Title: Arabidopsis thaliana PRP8A – Pre-mRNA-processing-splicing factor 8A

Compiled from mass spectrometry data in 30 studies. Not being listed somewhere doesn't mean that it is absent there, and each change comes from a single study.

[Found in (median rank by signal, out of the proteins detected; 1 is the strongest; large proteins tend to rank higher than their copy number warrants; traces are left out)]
- mature pollen; rank 730 of 3700 (1 study)
- root; rank 930 of 5700 (6 studies, 440 to 1900)
- cultured cells; rank 940 of 5100 (2 studies, 890 to 1000)
- seed; rank 1600 of 7800 (1 study)
- leaf; rank 1100 of 3200 (3 studies, 1000 to 1700)
- embryo; rank 960 of 1900 (1 study)
- whole plant; rank 2100 of 7700 (2 studies, 1500 to 2600)
- shoot; rank 1800 of 5200 (4 studies, 250 to 1800)
- seedling; rank 1800 of 5100 (8 studies, middle half 1400 to 2100)
- rosette; rank 2100 of 4600 (2 studies, 1800 to 2400)
- leaf epidermis; rank 1900 of 3700 (1 study)
- leaf epidermis (Arabidopsis thaliana with Fusarium graminearum); rank 2000 of 3600 (1 study)

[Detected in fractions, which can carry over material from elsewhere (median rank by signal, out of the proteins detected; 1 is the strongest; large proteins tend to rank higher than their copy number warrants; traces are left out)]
- cultured cells, clathrin-coated vesicles; rank 180 of 3400 (1 study)
- leaf, cell wall; rank 220 of 2300 (1 study)
- seed, monosomes; rank 990 of 6300 (1 study)
- seed, polysomes; rank 1100 of 5300 (1 study)

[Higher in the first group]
- leaves of 28-day-old Arabidopsis thaliana plants | pNHP1 line vs wild type | 2.5× (n=3)
- leaves of 28-day-old Arabidopsis thaliana plants | pNHP2 line vs wild type | 2.6× (n=3)

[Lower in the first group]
- seeds of Arabidopsis thaliana accession Cvi-0 vs seeds of Arabidopsis thaliana accession Col-0 | Cvi-0 vs Col-0, imbibed seeds, monosomal fraction | 3.5× (n=3)
- seeds of Arabidopsis thaliana accession Cvi-0 vs seeds of Arabidopsis thaliana accession Col-0 | Cvi-0 vs Col-0, imbibed seeds, polysomal fraction | 2.3× (n=3)
- shoots of 15-day-old Arabidopsis thaliana seedlings | ctu2 mutant vs wild type | 1.6× (n=6)
- Arabidopsis thaliana Col-0 plants | carbon starvation vs control with carbon | 2.7× (n=4)
- Arabidopsis thaliana plants | carbon starvation vs control with carbon, in atg7 knockout | 2× (n=4)
- Arabidopsis thaliana plants | carbon starvation vs control with carbon, in atg8 nine-gene mutant | 3.2× (n=4)